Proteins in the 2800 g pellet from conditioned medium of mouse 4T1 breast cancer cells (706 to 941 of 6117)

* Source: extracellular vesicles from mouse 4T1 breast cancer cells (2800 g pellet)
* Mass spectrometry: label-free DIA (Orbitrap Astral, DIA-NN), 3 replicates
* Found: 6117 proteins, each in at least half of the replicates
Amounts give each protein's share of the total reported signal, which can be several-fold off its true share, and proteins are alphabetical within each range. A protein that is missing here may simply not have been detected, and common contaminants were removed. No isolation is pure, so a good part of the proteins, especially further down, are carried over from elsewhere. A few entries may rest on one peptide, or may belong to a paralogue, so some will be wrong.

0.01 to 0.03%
* Abi1, Abl interactor 1	known location: cytoplasm and nucleus
* Acaa1a, 3-ketoacyl-CoA thiolase A, peroxisomal	known location: peroxisome
* Acad9, Complex I assembly factor ACAD9, mitochondrial	known location: mitochondrion
* Acadm, Medium-chain specific acyl-CoA dehydrogenase, mitochondrial	known location: mitochondrion
* Acads, Short-chain specific acyl-CoA dehydrogenase, mitochondrial	known location: mitochondrion
* Acly, ATP-citrate synthase	known location: cytoplasm and cytosol
* Actbl2, Beta-actin-like protein 2	known location: cytoplasm and cytoskeleton
* Actr1a, Alpha-centractin	known location: cytoplasm and cytoskeleton
* Adam9, Disintegrin and metalloproteinase domain-containing protein 9	known location: cell membrane
* Adgrl2, Adhesion G protein-coupled receptor L2	known location: postsynaptic cell membrane
* Agk, Acylglycerol kinase, mitochondrial	known location: mitochondrion
* Agpat2, 1-acyl-sn-glycerol-3-phosphate acyltransferase beta	known location: endoplasmic reticulum
* Agpat3, 1-acyl-sn-glycerol-3-phosphate acyltransferase gamma	known location: endoplasmic reticulum and nucleus
* Alpl, Alkaline phosphatase, tissue-nonspecific isozyme	known location: cell membrane and extracellular vesicle membrane
* Ano10, Anoctamin-10	known location: cell membrane
* Anxa8, Annexin A8
* Aph1a, Gamma-secretase subunit APH-1A	known location: endoplasmic reticulum and Golgi
* Apoo, MICOS complex subunit Mic26	known location: mitochondrion and endoplasmic reticulum
* Arcn1, Coatomer subunit delta	known location: cytoplasm and Golgi
* Arhgef38, Rho guanine nucleotide exchange factor 38
* Arl1, ADP-ribosylation factor-like protein 1	known location: Golgi and membrane
* Arpc5l, Actin-related protein 2/3 complex subunit 5-like protein	known location: cytoplasm and cytoskeleton
* Atad1, Outer mitochondrial transmembrane helix translocase	known location: mitochondrion and peroxisome
* Atad3a, ATPase family AAA domain-containing protein 3A	known location: mitochondrion
* Atl3, Atlastin-3	known location: endoplasmic reticulum
* Atp6v1a, V-type proton ATPase catalytic subunit A	known location: cytoplasm and cytosol
* Atp6v1b2, V-type proton ATPase subunit B, brain isoform	known location: apical cell membrane and melanosome
* Atp6v1e1, V-type proton ATPase subunit E 1	known location: apical cell membrane and cytoplasmic vesicle
* Auh, Methylglutaconyl-CoA hydratase, mitochondrial	known location: mitochondrion
* Bak1, Bcl-2 homologous antagonist/killer	known location: mitochondrion
* Bcap31, B-cell receptor-associated protein 31	known location: endoplasmic reticulum
* Bpnt2, Golgi-resident adenosine 3',5'-bisphosphate 3'-phosphatase	known location: Golgi
* Cacybp, Calcyclin-binding protein	known location: nucleus and cytoplasm
* Carm1, Histone-arginine methyltransferase CARM1	known location: nucleus and cytoplasm
* Cars1, Cysteine--tRNA ligase, cytoplasmic	known location: cytoplasm
* Cav1, Caveolin-1	known location: Golgi and cell membrane
* Cd82, CD82 antigen	known location: cell membrane and cytoplasmic vesicle
* Chchd3, MICOS complex subunit Mic19	known location: mitochondrion and cytoplasm
* Cldnd1, Claudin domain-containing protein 1	known location: cell junction and tight junction
* Cmtm6, CKLF-like MARVEL transmembrane domain-containing protein 6	known location: cell membrane and early endosome membrane
* Cnpy2, Protein canopy homolog 2	known location: endoplasmic reticulum
* Col8a1, Collagen alpha-1(VIII) chain	known location: secreted and extracellular space
* Cpe, Carboxypeptidase E	known location: cytoplasmic vesicle and secretory vesicle
* Cpt1a, Carnitine O-palmitoyltransferase 1, liver isoform	known location: mitochondrion
* Csnk2b, Casein kinase II subunit beta	known location: nucleus
* Cst3, Cystatin-C	known location: secreted
* Ctsb, Cathepsin B	known location: lysosome and melanosome
* Ctsz, Cathepsin Z	known location: lysosome
* Cyfip1, Cytoplasmic FMR1-interacting protein 1	known location: cytoplasm and perinuclear region
* Cyrib, CYFIP-related Rac1 interactor B	known location: membrane and mitochondrion
* Dag1, Dystroglycan 1	known location: secreted and extracellular space
* Ddb1, DNA damage-binding protein 1	known location: cytoplasm and nucleus
* Ddx17, Probable ATP-dependent RNA helicase DDX17	known location: nucleus and nucleolus
* Ddx39a, ATP-dependent RNA helicase DDX39A	known location: nucleus and cytoplasm
* Ddx6, Probable ATP-dependent RNA helicase DDX6	known location: cytoplasm and p-body
* Dhx9, ATP-dependent RNA helicase A	known location: nucleus and nucleoplasm
* Dnm1l, Dynamin-1-like protein	known location: cytoplasm and cytosol
* Ebp, 3-beta-hydroxysteroid-Delta(8),Delta(7)-isomerase	known location: endoplasmic reticulum and nucleus
* Ece1, Endothelin-converting enzyme 1	known location: cell membrane
* Eci2, Enoyl-CoA delta isomerase 2	known location: mitochondrion and peroxisome
* Ehd1, EH domain-containing protein 1	known location: recycling endosome membrane and early endosome membrane
* Eif2s2, Eukaryotic translation initiation factor 2 subunit 2	known location: cytoplasm and cytosol
* Eif3b, Eukaryotic translation initiation factor 3 subunit B	known location: cytoplasm and stress granule
* Emc2, ER membrane protein complex subunit 2	known location: endoplasmic reticulum
* Emc3, ER membrane protein complex subunit 3	known location: endoplasmic reticulum
* Emc6, ER membrane protein complex subunit 6	known location: endoplasmic reticulum
* Emc8, ER membrane protein complex subunit 8	known location: endoplasmic reticulum
* Eng, Endoglin	known location: cell membrane
* Ergic3, Endoplasmic reticulum-Golgi intermediate compartment protein 3	known location: endoplasmic reticulum and Golgi
* Ero1a, ERO1-like protein alpha	known location: endoplasmic reticulum and Golgi
* Erp44, Endoplasmic reticulum resident protein 44	known location: endoplasmic reticulum
* Etf1, Eukaryotic peptide chain release factor subunit 1	known location: cytoplasm
* Etfdh, Electron transfer flavoprotein-ubiquinone oxidoreductase, mitochondrial	known location: mitochondrion
* F11r, Junctional adhesion molecule A	known location: cell junction and tight junction
* Fis1, Mitochondrial fission 1 protein	known location: mitochondrion and peroxisome
* Fkbp1a, Peptidyl-prolyl cis-trans isomerase FKBP1A	known location: cytoplasm and cytosol
* Fkbp4, Peptidyl-prolyl cis-trans isomerase FKBP4	known location: cytoplasm and cytosol
* Flnc, Filamin-C	known location: cytoplasm and membrane
* Fut8, Alpha-(1,6)-fucosyltransferase	known location: Golgi
* Galnt7, N-acetylgalactosaminyltransferase 7	known location: Golgi
* Gars1, Glycine--tRNA ligase	known location: cytoplasm and mitochondrion
* Gcat, 2-amino-3-ketobutyrate coenzyme A ligase, mitochondrial	known location: mitochondrion and nucleus
* Gdi2, Rab GDP dissociation inhibitor beta	known location: cytoplasm and membrane
* Get3, ATPase GET3	known location: cytoplasm and endoplasmic reticulum
* Glb1, Beta-galactosidase	known location: lysosome
* Glmp, Glycosylated lysosomal membrane protein	known location: lysosome
* Glo1, Lactoylglutathione lyase
* Gm2a, Ganglioside GM2 activator	known location: lysosome
* Gnai3, Guanine nucleotide-binding protein G(i) subunit alpha-3	known location: cytoplasm and cell membrane
* Gnaq, Guanine nucleotide-binding protein G(q) subunit alpha	known location: cell membrane and Golgi
* Gng10, Guanine nucleotide-binding protein G(I)/G(S)/G(O) subunit gamma-10	known location: cell membrane
* Gns, N-acetylglucosamine-6-sulfatase	known location: lysosome
* Got1, Aspartate aminotransferase, cytoplasmic	known location: cytoplasm
* Gpc1, Glypican-1	known location: cell membrane and endosome
* Gpi, Glucose-6-phosphate isomerase	known location: cytoplasm and secreted
* Gpr107, Protein GPR107	known location: cell membrane and Golgi
* Gstp1, Glutathione S-transferase P 1	known location: cytoplasm and mitochondrion
* H2ax, Histone H2AX	known location: nucleus and chromosome
* Hacd3, Very-long-chain (3R)-3-hydroxyacyl-CoA dehydratase 3	known location: endoplasmic reticulum
* Hars1, Histidine--tRNA ligase, cytoplasmic	known location: cytoplasm
* Hibadh, 3-hydroxyisobutyrate dehydrogenase, mitochondrial	known location: mitochondrion
* Hyou1, Hypoxia up-regulated protein 1	known location: endoplasmic reticulum
* Ipo4, Importin-4	known location: cytoplasm and nucleus
* Ipo7, Importin-7	known location: cytoplasm and nucleus
* Isyna1, Inositol-3-phosphate synthase 1	known location: cytoplasm
* Itpr3, Inositol 1,4,5-trisphosphate-gated calcium channel ITPR3	known location: endoplasmic reticulum and cytoplasmic vesicle
* Jagn1, Protein jagunal homolog 1	known location: endoplasmic reticulum
* Kif5b, Kinesin-1 heavy chain	known location: cytoplasm and cytoskeleton
* Lap3, Cytosol aminopeptidase	known location: cytoplasm
* Lgals3, Galectin-3	known location: cytoplasm and nucleus
* Lman2l, VIP36-like protein	known location: endoplasmic reticulum and Golgi
* Lpcat1, Lysophosphatidylcholine acyltransferase 1	known location: endoplasmic reticulum and Golgi
* Lpcat3, Lysophospholipid acyltransferase 5	known location: endoplasmic reticulum
* Lrp1b, Low-density lipoprotein receptor-related protein 1B	known location: membrane
* Mfsd10, Major facilitator superfamily domain-containing protein 10	known location: nucleus and cell membrane
* Mgat2, Alpha-1,6-mannosyl-glycoprotein 2-beta-N-acetylglucosaminyltransferase	known location: Golgi
* Mgst1, Microsomal glutathione S-transferase 1	known location: endoplasmic reticulum and mitochondrion
* Mgst3, Glutathione S-transferase 3, mitochondrial	known location: mitochondrion
* Micos13, MICOS complex subunit MIC13	known location: mitochondrion
* Mov10, Putative helicase MOV-10	known location: cytoplasm and p-body
* Moxd1, DBH-like monooxygenase protein 1	known location: endoplasmic reticulum
* Msmo1, Methylsterol monooxygenase 1	known location: endoplasmic reticulum
* Mt-Cyb, Cytochrome b	known location: mitochondrion
* Mtnd1, NADH-ubiquinone oxidoreductase chain 1	known location: mitochondrion
* Mtx2, Metaxin-2	known location: mitochondrion
* Nars1, Asparagine--tRNA ligase, cytoplasmic	known location: cytoplasm
* Nceh1, Neutral cholesterol ester hydrolase 1	known location: cell membrane and microsome
* Ndufa11, NADH dehydrogenase [ubiquinone] 1 alpha subcomplex subunit 11	known location: mitochondrion
* Ndufb11, NADH dehydrogenase [ubiquinone] 1 beta subcomplex subunit 11, mitochondrial	known location: mitochondrion
* Ndufb9, NADH dehydrogenase [ubiquinone] 1 beta subcomplex subunit 9	known location: mitochondrion
* Ndufs8, NADH dehydrogenase [ubiquinone] iron-sulfur protein 8, mitochondrial	known location: mitochondrion
* Ndufv2, NADH dehydrogenase [ubiquinone] flavoprotein 2, mitochondrial	known location: mitochondrion
* Nln, Neurolysin, mitochondrial	known location: mitochondrion and cytoplasm
* Nmt1, Glycylpeptide N-tetradecanoyltransferase 1	known location: cytoplasm and cytosol
* Npepps, Puromycin-sensitive aminopeptidase	known location: cytoplasm and cytosol
* Nrp2, Neuropilin-2	known location: membrane
* Nudc, Nuclear migration protein nudC	known location: cytoplasm and cytoskeleton
* Oat, Ornithine aminotransferase, mitochondrial	known location: mitochondrion
* Oxct1, Succinyl-CoA:3-ketoacid coenzyme A transferase 1, mitochondrial	known location: mitochondrion
* Pacc1, Proton-activated chloride channel	known location: cell membrane
* Pacsin2, Protein kinase C and casein kinase substrate in neurons protein 2	known location: cytoplasm and cytoskeleton
* Padi4, Protein-arginine deiminase type-4	known location: cytoplasm and nucleus
* Pafah1b2, Platelet-activating factor acetylhydrolase IB subunit alpha2	known location: cytoplasm
* Pafah1b3, Platelet-activating factor acetylhydrolase IB subunit alpha1	known location: cytoplasm
* Pam16, Mitochondrial import inner membrane translocase subunit TIM16	known location: mitochondrion
* Pck2, Phosphoenolpyruvate carboxykinase [GTP], mitochondrial	known location: mitochondrion
* Pcyox1l, Prenylcysteine oxidase 1-like	known location: secreted
* Pdk3, [Pyruvate dehydrogenase (acetyl-transferring)] kinase isozyme 3, mitochondrial	known location: mitochondrion
* Pecr, Peroxisomal trans-2-enoyl-CoA reductase	known location: peroxisome
* Pfkl, ATP-dependent 6-phosphofructokinase, liver type	known location: cytoplasm
* Pgm1, Phosphoglucomutase-1	known location: cytoplasm
* Pitrm1, Presequence protease, mitochondrial	known location: mitochondrion
* Plau, Urokinase-type plasminogen activator	known location: secreted
* Pls3, Plastin-3	known location: cytoplasm
* Pmpca, Mitochondrial-processing peptidase subunit alpha	known location: mitochondrion
* Pon2, Serum paraoxonase/arylesterase 2	known location: membrane
* Ppa2, Inorganic pyrophosphatase 2, mitochondrial	known location: mitochondrion
* Ppat, Amidophosphoribosyltransferase
* Praf2, PRA1 family protein 2	known location: endosome membrane
* Prc1, Protein regulator of cytokinesis 1	known location: nucleus and cytoplasm
* Prmt1, Protein arginine N-methyltransferase 1	known location: nucleus and nucleoplasm
* Procr, Endothelial protein C receptor	known location: membrane
* Prpf19, Pre-mRNA-processing factor 19	known location: nucleus and nucleoplasm
* Prss22, Brain-specific serine protease 4
* Prss8, Prostasin	known location: cell membrane and secreted
* Psat1, Phosphoserine aminotransferase
* Psmd11, 26S proteasome non-ATPase regulatory subunit 11
* Psmd2, 26S proteasome non-ATPase regulatory subunit 2
* Psmd4, 26S proteasome non-ATPase regulatory subunit 4
* Ptk7, Inactive tyrosine-protein kinase 7	known location: membrane and cell junction
* Rab10, Ras-related protein Rab-10	known location: cytoplasmic vesicle membrane and Golgi
* Rab21, Ras-related protein Rab-21	known location: endoplasmic reticulum and Golgi
* Rab5a, Ras-related protein Rab-5A	known location: cell membrane and early endosome membrane
* Racgap1, Rac GTPase-activating protein 1	known location: nucleus and cytoplasm
* Ralb, Ras-related protein Ral-B	known location: cell membrane and midbody
* Rap2b, Ras-related protein Rap-2b	known location: recycling endosome membrane
* Rdh11, Retinol dehydrogenase 11	known location: endoplasmic reticulum
* Rdx, Radixin	known location: cell membrane and cytoplasm
* Rnpep, Aminopeptidase B	known location: secreted
* Rps27l, Small ribosomal subunit protein eS27-like
* Rps29, Small ribosomal subunit protein uS14	known location: cytoplasm and cytosol
* Scamp3, Secretory carrier-associated membrane protein 3	known location: membrane
* Scarb2, Lysosome membrane protein 2	known location: lysosome
* Scp2, Sterol carrier protein 2	known location: cytoplasm and peroxisome
* Sdhc, Succinate dehydrogenase cytochrome b560 subunit, mitochondrial	known location: mitochondrion
* Sec61g, Protein transport protein Sec61 subunit gamma	known location: endoplasmic reticulum
* Septin8, Septin-8	known location: cytoplasm and cytoskeleton
* Septin9, Septin-9	known location: cytoplasm and cytoskeleton
* Sf3b1, Splicing factor 3B subunit 1	known location: nucleus
* Sfxn2, Sideroflexin-2	known location: mitochondrion
* Sgta, Small glutamine-rich tetratricopeptide repeat-containing protein alpha	known location: cytoplasm and nucleus
* Sigirr, Single Ig IL-1-related receptor	known location: membrane
* Skp1, S-phase kinase-associated protein 1
* Slc1a4, Neutral amino acid transporter A	known location: membrane and melanosome
* Slc25a10, Mitochondrial dicarboxylate carrier	known location: mitochondrion
* Slc25a22, Mitochondrial glutamate carrier 1	known location: mitochondrion
* Slc4a11, Solute carrier family 4 member 11	known location: cell membrane and basolateral cell membrane
* Slmap, Sarcolemmal membrane-associated protein	known location: cell membrane and sarcolemma
* Snx2, Sorting nexin-2	known location: early endosome membrane and cell projection
* Sptlc1, Serine palmitoyltransferase 1	known location: endoplasmic reticulum
* Sptlc2, Serine palmitoyltransferase 2	known location: endoplasmic reticulum
* Srm, Spermidine synthase
* Srprb, Signal recognition particle receptor subunit beta	known location: endoplasmic reticulum
* Srsf7, Serine/arginine-rich splicing factor 7	known location: nucleus and cytoplasm
* Ssbp1, Single-stranded DNA-binding protein, mitochondrial	known location: mitochondrion
* St14, Suppressor of tumorigenicity 14 protein homolog	known location: membrane
* Stx4, Syntaxin-4	known location: cell membrane and cell projection
* Syncrip, Heterogeneous nuclear ribonucleoprotein Q	known location: nucleus and nucleoplasm
* Tecr, Very-long-chain enoyl-CoA reductase	known location: endoplasmic reticulum
* Tgm2, Protein-glutamine gamma-glutamyltransferase 2	known location: cytoplasm and cytosol
* Timm22, Mitochondrial import inner membrane translocase subunit Tim22	known location: mitochondrion
* Tmem167a, Protein kish-A	known location: Golgi
* Tmem30a, Cell cycle control protein 50A	known location: membrane and cell membrane
* Tmem33, Transmembrane protein 33	known location: endoplasmic reticulum and melanosome
* Tmem65, Transmembrane protein 65	known location: cell membrane and mitochondrion
* Tmtc3, Protein O-mannosyl-transferase TMTC3	known location: membrane and endoplasmic reticulum
* Tomm22, Mitochondrial import receptor subunit TOM22 homolog	known location: mitochondrion
* Tor1aip1, Torsin-1A-interacting protein 1	known location: nucleus
* Tpbg, Trophoblast glycoprotein	known location: cell membrane
* Tpd52, Tumor protein D52
* Tram1, Translocating chain-associated membrane protein 1	known location: endoplasmic reticulum
* Tsn, Translin	known location: cytoplasm and nucleus
* Tubb4a, Tubulin beta-4A chain	known location: cytoplasm and cytoskeleton
* Tubg1, Tubulin gamma-1 chain	known location: cytoplasm and cytoskeleton
* Tufm, Elongation factor Tu, mitochondrial	known location: mitochondrion
* Txndc5, Thioredoxin domain-containing protein 5	known location: endoplasmic reticulum
* Txnl1, Thioredoxin-like protein 1	known location: cytoplasm and nucleus
* Txnrd1, Thioredoxin reductase 1, cytoplasmic	known location: cytoplasm
* U2af2, Splicing factor U2AF 65 kDa subunit	known location: nucleus
* Ube2v1, Ubiquitin-conjugating enzyme E2 variant 1	known location: nucleus
* Uqcrh, Cytochrome b-c1 complex subunit 6, mitochondrial	known location: mitochondrion
* Vim, Vimentin	known location: cytoplasm and cytoskeleton
* Vma21, Vacuolar ATPase assembly integral membrane protein Vma21	known location: endoplasmic reticulum and cytoplasmic vesicle
* Vps35, Vacuolar protein sorting-associated protein 35	known location: cytoplasm and membrane
* Wdr77, Methylosome protein WDR77	known location: nucleus and cytoplasm
* Yars1, Tyrosine--tRNA ligase, cytoplasmic	known location: cytoplasm and nucleus